Pyruvate dehydrogenase E1 component subunit alpha (ROHU_016499), Labeo rohita

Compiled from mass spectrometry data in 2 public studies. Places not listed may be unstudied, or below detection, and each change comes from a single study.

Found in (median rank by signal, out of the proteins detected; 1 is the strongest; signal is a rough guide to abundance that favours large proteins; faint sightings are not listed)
  kidney — no. 120 of 820 (1 study)
  kidney (Labeo rohita with Edwardsiella tarda) — no. 170 of 660 (1 study)
  intestine — no. 380 of 2000 (1 study)